# PUS1 Pseudouridine synthase 1 in Chlorocebus sabaeus

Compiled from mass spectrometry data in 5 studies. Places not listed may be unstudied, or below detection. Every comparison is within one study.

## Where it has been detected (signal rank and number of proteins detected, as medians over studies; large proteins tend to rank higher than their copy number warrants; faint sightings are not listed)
- COS-7 cells — no. 1400 of 7900 (1 study)
- Vero E6 cells (Chlorocebus sabaeus with Severe acute respiratory syndrome coronavirus 2) — no. 1700 of 4300 (4 studies, 950 to 2700)
- Vero E6 cells — no. 2000 of 5100 (2 studies, 920 to 3000)